**Arabidopsis thaliana TIC32 Short-chain dehydrogenase TIC 32, chloroplastic**

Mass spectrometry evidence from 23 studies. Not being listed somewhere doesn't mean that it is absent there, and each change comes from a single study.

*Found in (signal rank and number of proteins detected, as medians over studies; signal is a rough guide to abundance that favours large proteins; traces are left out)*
cultured cells [rank 1600 of 3500 (3 studies, 1100 to 1800)]
root [rank 2200 of 5700 (6 studies, 1200 to 3200)]
seed [rank 2600 of 7800 (1 study)]
cell suspension culture [rank 2100 of 4800 (1 study)]
leaf [rank 2100 of 3700 (1 study)]
dry seed [rank 1900 of 2800 (1 study)]
seedling [rank 2500 of 4900 (5 studies, 2100 to 4000)]
shoot [rank 3000 of 6000 (3 studies, 2400 to 4100)]
whole plant [rank 3300 of 6500 (3 studies, 3100 to 3500)]

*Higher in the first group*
24 h white light vs 0 h (etiolated), in whole seedlings of Arabidopsis thaliana Col-0 grown 3 days in the dark: 1.7-fold (n=3)
lon1-1 mutant vs wild type Col-0, in 8-day-old dark-grown seedlings of Arabidopsis thaliana: 1.7-fold (n=3)
nitrogen starvation vs control with nitrogen, in Arabidopsis thaliana Col-0 plants: 1.6-fold (n=4)
nitrogen starvation vs control with nitrogen, in atg8 nine-gene mutant, in Arabidopsis thaliana plants: 1.5-fold (n=4)

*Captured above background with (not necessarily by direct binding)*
MKK2-TurboID pull-down vs TurboID alone, in streptavidin-enriched biotinylated proteins from aerial parts of estradiol-induced transgenic Arabidopsis thaliana plants: 9.8-fold (n=3)